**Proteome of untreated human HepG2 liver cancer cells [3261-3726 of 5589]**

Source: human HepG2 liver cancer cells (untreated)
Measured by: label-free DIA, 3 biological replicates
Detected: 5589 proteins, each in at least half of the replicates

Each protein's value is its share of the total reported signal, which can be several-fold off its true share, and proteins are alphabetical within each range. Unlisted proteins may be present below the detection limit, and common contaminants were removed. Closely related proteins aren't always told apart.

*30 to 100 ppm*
Symbol	Protein name
AACS	Acetoacetyl-CoA synthetase
AARSD1	Alanyl-tRNA editing protein Aarsd1
ABCB7	Iron-sulfur clusters transporter ABCB7, mitochondrial
ABT1	Activator of basal transcription 1
ACOX3	Peroxisomal acyl-coenzyme A oxidase 3
AK6	Adenylate kinase isoenzyme 6
ANAPC1	Anaphase-promoting complex subunit 1
ANAPC4	Anaphase-promoting complex subunit 4
ANKLE2	Ankyrin repeat and LEM domain-containing protein 2
ANKS1A	Ankyrin repeat and SAM domain-containing protein 1A
APPL1	DCC-interacting protein 13-alpha
ARFRP1	ADP-ribosylation factor-related protein 1
ARHGEF1	Rho guanine nucleotide exchange factor 1
ARIH1	E3 ubiquitin-protein ligase ARIH1
ARL3	ADP-ribosylation factor-like protein 3
ARPIN	Arpin
ATP6V0A2	V-type proton ATPase 116 kDa subunit a 2
B3GLCT	Beta-1,3-glucosyltransferase
BCAT1	Branched-chain-amino-acid aminotransferase, cytosolic
BCKDK	Branched-chain alpha-ketoacid dehydrogenase kinase
BST2	Bone marrow stromal antigen 2
BUD23	18S rRNA (guanine-N(7))-methyltransferase
C11orf68	UPF0696 protein C11orf68
C3orf33	Protein C3orf33
C5orf22	UPF0489 protein C5orf22
C9orf78	Splicing factor C9orf78
CBFB	Core-binding factor subunit beta
CCDC134	Coiled-coil domain-containing protein 134
CCDC50	Coiled-coil domain-containing protein 50
CCDC97	Coiled-coil domain-containing protein 97
CDC42EP1	Cdc42 effector protein 1
CDH1	Cadherin-1
CDK2	Cyclin-dependent kinase 2
CENPB	Major centromere autoantigen B
CENPC	Centromere protein C
CERT1	Ceramide transfer protein
CES3	Carboxylesterase 3
CHCHD1	Small ribosomal subunit protein mS37
CLN3	Battenin
CLN6	Ceroid-lipofuscinosis neuronal protein 6
CMTM4	CKLF-like MARVEL transmembrane domain-containing protein 4
COA6	Cytochrome c oxidase assembly factor 6 homolog
COG1	Conserved oligomeric Golgi complex subunit 1
COG3	Conserved oligomeric Golgi complex subunit 3
COIL	Coilin
COPS6	COP9 signalosome complex subunit 6
COQ5	2-methoxy-6-polyprenyl-1,4-benzoquinol methylase, mitochondrial
CPN2	Carboxypeptidase N subunit 2
CPQ	Carboxypeptidase Q
CRBN	Protein cereblon
CRELD2	Protein disulfide isomerase CRELD2
CRK	Adapter molecule crk
DBI	Acyl-CoA-binding protein
DDX31	ATP-dependent DNA helicase DDX31
DDX41	Probable ATP-dependent RNA helicase DDX41
DDX50	ATP-dependent RNA helicase DDX50
DDX55	ATP-dependent RNA helicase DDX55
DENND4C	DENN domain-containing protein 4C
DGLUCY	D-glutamate cyclase, mitochondrial
DHRS13	Dehydrogenase/reductase SDR family member 13
DHRS7B	Dehydrogenase/reductase SDR family member 7B
DIABLO	Diablo IAP-binding mitochondrial protein
DNAJB4	DnaJ homolog subfamily B member 4
DNPH1	5-hydroxymethyl-dUMP N-hydrolase
DPEP1	Dipeptidase 1
DUSP11	RNA/RNP complex-1-interacting phosphatase
ECSIT	Evolutionarily conserved signaling intermediate in Toll pathway, mitochondrial
EED	Polycomb protein EED
EEFSEC	Selenocysteine-specific elongation factor
EGFR	Epidermal growth factor receptor
EIF2B3	Translation initiation factor eIF2B subunit gamma
ELMO2	Engulfment and cell motility protein 2
ELOA	Elongin-A
EMC7	Endoplasmic reticulum membrane protein complex subunit 7
ENTPD6	Ectonucleoside triphosphate diphosphohydrolase 6
EPM2AIP1	EPM2A-interacting protein 1
EPS8	Epidermal growth factor receptor kinase substrate 8
ERBIN	Erbin
ERO1B/ERO1A	ERO1-like protein beta
ESRP2	Epithelial splicing regulatory protein 2
EXOC7	Exocyst complex component 7
EXOSC6	Exosome complex component MTR3
EXTL2	Exostosin-like 2
FAF1	FAS-associated factor 1
FAM136A	Protein FAM136A
FAM186B	Protein FAM186B
FAM210A	Protein FAM210A
FAT1	Protocadherin Fat 1
FXN	Frataxin, mitochondrial
GATD1	Glutamine amidotransferase-like class 1 domain-containing protein 1
GET4	Golgi to ER traffic protein 4 homolog
GGA2	ADP-ribosylation factor-binding protein GGA2
GHDC	GH3 domain-containing protein
GNPTG	N-acetylglucosamine-1-phosphotransferase subunit gamma
GPAT4	Glycerol-3-phosphate acyltransferase 4
GPATCH8	G patch domain-containing protein 8
GPR107	Protein GPR107
GPX2	Glutathione peroxidase 2
GRB7	Growth factor receptor-bound protein 7
GSK3A	Glycogen synthase kinase-3 alpha
H6PD	GDH/6PGL endoplasmic bifunctional protein
HARS2	Histidine--tRNA ligase, mitochondrial
HMCES	Abasic site processing protein HMCES
HOOK1	Protein Hook homolog 1
HPN	Serine protease hepsin
HSPA12A	Heat shock 70 kDa protein 12A
HTT	Huntingtin
IL13RA1	Interleukin-13 receptor subunit alpha-1
ILK	Scaffold protein ILK
INTS11	Integrator complex subunit 11
INTS3	Integrator complex subunit 3
INTS7	Integrator complex subunit 7
IRF2BP1	Interferon regulatory factor 2-binding protein 1
ITFG1	T-cell immunomodulatory protein
ITGA1	Integrin alpha-1
ITGAV	Integrin alpha-V
ITPKA	Inositol-trisphosphate 3-kinase A
ITSN2	Intersectin-2
JPT2	Jupiter microtubule associated homolog 2
KAT8	Histone acetyltransferase KAT8
KCNAB2	Voltage-gated potassium channel subunit beta-2
KDM2A	Lysine-specific demethylase 2A
KIF13A/KIF13B	Kinesin-like protein KIF13A
KRI1	Protein KRI1 homolog
LCLAT1	Lysocardiolipin acyltransferase 1
LMBRD1	Lysosomal cobalamin transport escort protein LMBD1
LRRC8D	Volume-regulated anion channel subunit LRRC8D
LRRFIP1	Leucine-rich repeat flightless-interacting protein 1
LTN1	E3 ubiquitin-protein ligase listerin
MAD1L1	Mitotic spindle assembly checkpoint protein MAD1
MAP1LC3B2/MAP1LC3B	Microtubule-associated protein 1 light chain 3 beta 2
MAP1S	Microtubule-associated protein 1S
MAT2B	Methionine adenosyltransferase 2 subunit beta
MEAK7	MTOR-associated protein MEAK7
MED24	Mediator of RNA polymerase II transcription subunit 24
MFN1	Mitofusin-1
MICOS13	MICOS complex subunit MIC13
MKLN1	Muskelin
MOSPD2	Motile sperm domain-containing protein 2
MRM1	rRNA methyltransferase 1, mitochondrial
MRPL16	Large ribosomal subunit protein uL16m
MRPL35	Large ribosomal subunit protein bL35m
MRPL42	Large ribosomal subunit protein mL42
MT-CO3	Cytochrome c oxidase subunit 3
MTERF4	Transcription termination factor 4, mitochondrial
NCR3LG1	Natural cytotoxicity triggering receptor 3 ligand 1
NDE1	Nuclear distribution protein nudE homolog 1
NDRG2	Protein NDRG2
NDUFB4	NADH dehydrogenase [ubiquinone] 1 beta subcomplex subunit 4
NDUFS8	NADH dehydrogenase [ubiquinone] iron-sulfur protein 8, mitochondrial
NDUFV2	NADH dehydrogenase [ubiquinone] flavoprotein 2, mitochondrial
NELFA	Negative elongation factor A
NELFCD	Negative elongation factor C/D
NHLRC2	NHL repeat-containing protein 2
NKRF	NF-kappa-B-repressing factor
NKTR	NK-tumor recognition protein
NOC3L	Nucleolar complex protein 3 homolog
NOP16	Nucleolar protein 16
NOSIP	Nitric oxide synthase-interacting protein
NPTN	Neuroplastin
NR2C2	Nuclear receptor subfamily 2 group C member 2
NSUN5	28S rRNA (cytosine-C(5))-methyltransferase
NTPCR	Cancer-related nucleoside-triphosphatase
NUMB	Protein numb homolog
NUP58	Nucleoporin p58/p45
NUP62	Nuclear pore glycoprotein p62
NXT1	NTF2-related export protein 1
OSBPL3	Oxysterol-binding protein-related protein 3
P2RX4	P2X purinoceptor 4
PAXBP1	PAX3- and PAX7-binding protein 1
PCBD2	Pterin-4-alpha-carbinolamine dehydratase 2
PDCD10	Programmed cell death protein 10
PDLIM5	PDZ and LIM domain protein 5
PDXK	Pyridoxal kinase
PEX3	Peroxisomal biogenesis factor 3
PHF6	PHD finger protein 6
PHLDA1	Pleckstrin homology-like domain family A member 1
PI4K2A	Phosphatidylinositol 4-kinase type 2-alpha
PKLR	Pyruvate kinase PKLR
PLCXD1	PI-PLC X domain-containing protein 1
PNPLA6	Patatin-like phospholipase domain-containing protein 6
POLR1C	DNA-directed RNA polymerases I and III subunit RPAC1
POP4	Ribonuclease P protein subunit p29
PPIL1	Peptidyl-prolyl cis-trans isomerase-like 1
PPP6C	Serine/threonine-protein phosphatase 6 catalytic subunit
PRPS1	Ribose-phosphate pyrophosphokinase 1
PRRC2B	Protein PRRC2B
PTMS	Parathymosin
PTPN23	Tyrosine-protein phosphatase non-receptor type 23
PTPRF	Receptor-type tyrosine-protein phosphatase F
RAB27B	Ras-related protein Rab-27B
RAB2B	Ras-related protein Rab-2B
RABEPK	Rab9 effector protein with kelch motifs
RALBP1	RalA-binding protein 1
RAP2C	Ras-related protein Rap-2c
RB1	Retinoblastoma-associated protein
RBM26	RNA-binding protein 26
RBMX2	RNA-binding motif protein, X-linked 2
REXO2	Oligoribonuclease, mitochondrial
RING1	E3 ubiquitin-protein ligase RING1
RIOK1	Serine/threonine-protein kinase RIO1
RMDN3	Regulator of microtubule dynamics protein 3
RNF13	E3 ubiquitin-protein ligase RNF13
RNF4	E3 ubiquitin-protein ligase RNF4
RPP14	Ribonuclease P protein subunit p14
RPS6KA1	Ribosomal protein S6 kinase alpha-1
RRAS2	Ras-related protein R-Ras2
RTN4IP1	NAD(P)H oxidoreductase RTN4IP1, mitochondrial
S100A13	Protein S100-A13
S100A9	Protein S100-A9
SCRIB	Protein scribble homolog
SEC16A	Protein transport protein Sec16A
SELENOT	Thioredoxin reductase-like selenoprotein T
SENP3	Sentrin-specific protease 3
SEPHS2	Selenide, water dikinase 2
SFN	14-3-3 protein sigma
SFSWAP	Splicing factor, suppressor of white-apricot homolog
SH3BGRL	Adapter SH3BGRL
SIN3A	Paired amphipathic helix protein Sin3a
SKP2	S-phase kinase-associated protein 2
SLC17A5	Sialin
SLC19A2	Thiamine transporter 1
SLC25A15	Mitochondrial ornithine transporter 1
SLC25A40	Mitochondrial glutathione transporter SLC25A40
SLC35E1	Solute carrier family 35 member E1
SLC4A2	Anion exchange protein 2
SLC7A1	High affinity cationic amino acid transporter 1
SLX9	Ribosome biogenesis protein SLX9 homolog
SMARCA2	SWI/SNF-related matrix-associated actin-dependent regulator of chromatin subfamily A member 2
SMYD5	Protein-lysine N-trimethyltransferase SMYD5
SNX9	Sorting nexin-9
SORBS2	Sorbin and SH3 domain-containing protein 2
SOWAHC	Ankyrin repeat domain-containing protein SOWAHC
SPNS1	Protein spinster homolog 1
SRFBP1	Serum response factor-binding protein 1
STAM	Signal transducing adapter molecule 1
STK24	Serine/threonine-protein kinase 24
STRN3	Striatin-3
STX10	Syntaxin-10
STX12	Syntaxin-12
SULF2	Extracellular sulfatase Sulf-2
SUOX	Sulfite oxidase, mitochondrial
SUPT4H1	Transcription elongation factor SPT4
SYNGR2	Synaptogyrin-2
TAGLN2	Transgelin-2
TASOR	Protein TASOR
TAX1BP1	Tax1-binding protein 1
TBL1X/TBL1XR1	F-box-like/WD repeat-containing protein TBL1X
TBL1XR1	F-box-like/WD repeat-containing protein TBL1XR1
TDRD7	Tudor domain-containing protein 7
TFB1M	Dimethyladenosine transferase 1, mitochondrial
TFB2M	Dimethyladenosine transferase 2, mitochondrial
TGM2	Protein-glutamine gamma-glutamyltransferase 2
TIPRL	TIP41-like protein
TJP1	Tight junction protein 1
TJP3	Tight junction protein ZO-3
TMED8	Protein TMED8
TMEM11	Transmembrane protein 11, mitochondrial
TMEM14C	Transmembrane protein 14C
TMEM59	Transmembrane protein 59
TMTC3	Protein O-mannosyl-transferase TMTC3
TNFRSF21	Tumor necrosis factor receptor superfamily member 21
TNKS1BP1	182 kDa tankyrase-1-binding protein
TOE1	Target of EGR1 protein 1
TOMM40L	Mitochondrial import receptor subunit TOM40B
TRAPPC12	Trafficking protein particle complex subunit 12
TRAPPC3	Trafficking protein particle complex subunit 3
TRAPPC4	Trafficking protein particle complex subunit 4
TRIM24	Transcription intermediary factor 1-alpha
TRIP11	Thyroid receptor-interacting protein 11
TRIP13	Pachytene checkpoint protein 2 homolog
TRRAP	Transformation/transcription domain-associated protein
TSPAN13	Tetraspanin-13
TSPAN4	Tetraspanin-4
TTC27	Tetratricopeptide repeat protein 27
TUBGCP3	Gamma-tubulin complex component 3
UBE2F	NEDD8-conjugating enzyme UBE2F
UBR2	E3 ubiquitin-protein ligase UBR2
UCK2	Uridine-cytidine kinase 2
UQCRB	Cytochrome b-c1 complex subunit 7
URB2	Unhealthy ribosome biogenesis protein 2 homolog
VAMP7	Vesicle-associated membrane protein 7
VAV2	Guanine nucleotide exchange factor VAV2
VBP1	Prefoldin subunit 3
WBP4	WW domain-binding protein 4
WDHD1	WD repeat and HMG-box DNA-binding protein 1
WDR74	WD repeat-containing protein 74
XRCC1	DNA repair protein XRCC1
ZBED1	E3 SUMO-protein ligase ZBED1
ZC3H13	Zinc finger CCCH domain-containing protein 13
ZCCHC8	Zinc finger CCHC domain-containing protein 8
ZNF217	Zinc finger protein 217
ZNF451	E3 SUMO-protein ligase ZNF451
ZNF622	Cytoplasmic 60S subunit biogenesis factor ZNF622

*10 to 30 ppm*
Symbol	Protein
AAK1	AP2-associated protein kinase 1
ABCF3	ATP-binding cassette sub-family F member 3
ABI1	Abl interactor 1
ACYP2	Acylphosphatase-2
ADGRG6	Adhesion G-protein coupled receptor G6
AIP	AH receptor-interacting protein
AMPD2	AMP deaminase 2
AP1G2	AP-1 complex subunit gamma-like 2
AQP11	Aquaporin-11
ARFGEF1	Brefeldin A-inhibited guanine nucleotide-exchange protein 1
ARHGAP5	Rho GTPase-activating protein 5
ASAH2	Neutral ceramidase
ASH2L	Set1/Ash2 histone methyltransferase complex subunit ASH2
AURKA	Aurora kinase A
B3GAT3	Galactosylgalactosylxylosylprotein 3-beta-glucuronosyltransferase 3
BAZ2A	Bromodomain adjacent to zinc finger domain protein 2A
BET1L	BET1-like protein
BHMT	Betaine--homocysteine S-methyltransferase 1
BIRC6	Dual E2 ubiquitin-conjugating enzyme/E3 ubiquitin-protein ligase BIRC6
BRD3	Bromodomain-containing protein 3
CACTIN	Splicing factor Cactin
CALCOCO2	Calcium-binding and coiled-coil domain-containing protein 2
CD55	Complement decay-accelerating factor
CD9	CD9 antigen
CDC23	Cell division cycle protein 23 homolog
CEACAM1	Cell adhesion molecule CEACAM1
CEP43	Centrosomal protein 43
CFDP1	Craniofacial development protein 1
CHURC1	Protein Churchill
CLK3	Dual specificity protein kinase CLK3
CNOT2	CCR4-NOT transcription complex subunit 2
COMMD1	COMM domain-containing protein 1
COX7B	Cytochrome c oxidase subunit 7B, mitochondrial
CROT	Peroxisomal carnitine O-octanoyltransferase
CSNK1D/CSNK1E	Casein kinase I isoform delta
CTDSPL/CTDSP1	CTD small phosphatase-like protein
CWF19L2	CWF19-like protein 2
DDO	D-aspartate oxidase
DIPK2A	Divergent protein kinase domain 2A
DLG3	Disks large homolog 3
DNAAF5	Dynein axonemal assembly factor 5
DOCK7	Dedicator of cytokinesis protein 7
DUS3L	tRNA-dihydrouridine(47) synthase [NAD(P)(+)]-like
EDEM2	ER degradation-enhancing alpha-mannosidase-like protein 2
EFR3A	Protein EFR3 homolog A
ELP3	Elongator complex protein 3
EPHB4	Ephrin type-B receptor 4
ERP27	Endoplasmic reticulum resident protein 27
FTL	Ferritin light chain
GCSH	Glycine cleavage system H protein, mitochondrial
GM2A	Ganglioside GM2 activator
GNG5	Guanine nucleotide-binding protein G(I)/G(S)/G(O) subunit gamma-5
GOLGA4	Golgin subfamily A member 4
GPATCH4	G patch domain-containing protein 4
GPHN	Gephyrin
GPX4	Phospholipid hydroperoxide glutathione peroxidase GPX4
GTF2E2	Transcription initiation factor IIE subunit beta
GTPBP6	Putative GTP-binding protein 6
HIRA	Protein HIRA
HPF1	Histone PARylation factor 1
INPP5B	Type II inositol 1,4,5-trisphosphate 5-phosphatase
ITPRID2	Protein ITPRID2
KIF13B	Kinesin-like protein KIF13B
KIFBP	KIF-binding protein
KYNU	Kynureninase
LIMS1	LIM and senescent cell antigen-like-containing domain protein 1
LRWD1	Leucine-rich repeat and WD repeat-containing protein 1
LSM1	U6 snRNA-associated Sm-like protein LSm1
LSM7	U6 snRNA-associated Sm-like protein LSm7
LTBP4	Latent-transforming growth factor beta-binding protein 4
LTV1	Protein LTV1 homolog
MAN1A2	Mannosyl-oligosaccharide 1,2-alpha-mannosidase IB
MAP4K5	Mitogen-activated protein kinase kinase kinase kinase 5
MBD2	Methyl-CpG-binding domain protein 2
MBNL2/MBNL1	Muscleblind-like protein 2
MCFD2	Multiple coagulation factor deficiency protein 2
MECR	Enoyl-[acyl-carrier-protein] reductase, mitochondrial
METTL8	tRNA N(3)-cytidine methyltransferase METTL8, mitochondrial
MMTAG2	Multiple myeloma tumor-associated protein 2
MPRIP	Myosin phosphatase Rho-interacting protein
MPZL2	Myelin protein zero-like protein 2
MYO5B	Unconventional myosin-Vb
NBN	Nibrin
NCAPH	Condensin complex subunit 2
NCK1	SH2/SH3 adapter protein NCK1
NDUFA2	NADH dehydrogenase [ubiquinone] 1 alpha subcomplex subunit 2
NEMF	Ribosome quality control complex subunit NEMF
NFYA	Nuclear transcription factor Y subunit alpha
NLE1	Notchless protein homolog 1
NRP2	Neuropilin-2
NSD2	Histone-lysine N-methyltransferase NSD2
NSMCE1	Non-structural maintenance of chromosomes element 1 homolog
NSMCE3	Non-structural maintenance of chromosomes element 3 homolog
NT5C	5'(3')-deoxyribonucleotidase, cytosolic type
NUCB1	Nucleobindin-1
NUDT19	Acyl-coenzyme A diphosphatase NUDT19
NUP42	Nucleoporin NUP42
OGA	Protein O-GlcNAcase
ORC3	Origin recognition complex subunit 3
OSGEP	tRNA N6-adenosine threonylcarbamoyltransferase
OXA1L	Mitochondrial inner membrane protein OXA1L
P3H3	Prolyl 3-hydroxylase 3
PAIP1	Polyadenylate-binding protein-interacting protein 1
PAPOLA	Poly(A) polymerase alpha
PARS2	Probable proline--tRNA ligase, mitochondrial
PCSK9	Proprotein convertase subtilisin/kexin type 9
PDSS2	All trans-polyprenyl-diphosphate synthase PDSS2
PEX13	Peroxisomal membrane protein PEX13
PIP4K2B	Phosphatidylinositol 5-phosphate 4-kinase type-2 beta
PIP4K2C	Phosphatidylinositol 5-phosphate 4-kinase type-2 gamma
PLS1	Plastin-1
POGLUT2	Protein O-glucosyltransferase 2
POGLUT3	Protein O-glucosyltransferase 3
POLR1B	DNA-directed RNA polymerase I subunit RPA2
POP7	Ribonuclease P protein subunit p20
PPAT	Amidophosphoribosyltransferase
PPIL2	RING-type E3 ubiquitin-protein ligase PPIL2
PPL	Periplakin
PPM1H	Protein phosphatase 1H
PPP2R1B	Serine/threonine-protein phosphatase 2A 65 kDa regulatory subunit A beta isoform
PRKAB1	5'-AMP-activated protein kinase subunit beta-1
PRKAR1B	cAMP-dependent protein kinase type I-beta regulatory subunit
PTPRS	Receptor-type tyrosine-protein phosphatase S
RAB23	Ras-related protein Rab-23
RANBP9	Ran-binding protein 9
RBM33	RNA-binding protein 33
RBM5	RNA-binding protein 5
RBM6	RNA-binding protein 6
REPIN1	DNA-binding protein REPIN1
RNF170	E3 ubiquitin-protein ligase RNF170
RPF1	Ribosome production factor 1
RPP21	Ribonuclease P protein subunit p21
SCAF8	SR-related and CTD-associated factor 8
SCRN2	Secernin-2
SEC11C	Signal peptidase complex catalytic subunit SEC11C
SETD3	Actin-histidine N-methyltransferase
SKIC3	Superkiller complex protein 3
SLC12A6	Solute carrier family 12 member 6
SLC38A10	Solute carrier family 38 member 10
SMARCD1	SWI/SNF-related matrix-associated actin-dependent regulator of chromatin subfamily D member 1
SNAP29	Synaptosomal-associated protein 29
SORL1	Sortilin-related receptor
SPATS2	Spermatogenesis-associated serine-rich protein 2
SPEN	Msx2-interacting protein
SPP1	Osteopontin
SPPL2B	Signal peptide peptidase-like 2B
STAT2	Signal transducer and activator of transcription 2
SUMF2	Inactive C-alpha-formylglycine-generating enzyme 2
SUMO1P1/SUMO1	Small ubiquitin-related modifier 5
SUZ12	Polycomb protein SUZ12
TAB1	TGF-beta-activated kinase 1 and MAP3K7-binding protein 1
TACC2	Transforming acidic coiled-coil-containing protein 2
TBC1D10B	TBC1 domain family member 10B
TCIRG1	V-type proton ATPase 116 kDa subunit a 3
TIMM29	Mitochondrial import inner membrane translocase subunit Tim29
TMED3	Transmembrane emp24 domain-containing protein 3
TMEM192	Transmembrane protein 192
TMEM63A	Mechanosensitive cation channel TMEM63A
TONSL	Tonsoku-like protein
TRIM4	E3 ubiquitin-protein ligase TRIM4
TRIM56	E3 ubiquitin-protein ligase TRIM56
TUBGCP2	Gamma-tubulin complex component 2
UAP1L1	UDP-N-acetylhexosamine pyrophosphorylase-like protein 1
VIRMA	Protein virilizer homolog
VPS13C	Intermembrane lipid transfer protein VPS13C
WDR62	WD repeat-containing protein 62
WDR70	WD repeat-containing protein 70
ZC3HAV1L	Zinc finger CCCH-type antiviral protein 1-like
ZCCHC9	Zinc finger CCHC domain-containing protein 9
ZGPAT	Zinc finger CCCH-type with G patch domain-containing protein
ZNF24	Zinc finger protein 24
ZNG1F/ZNG1A	Zinc-regulated GTPase metalloprotein activator 1F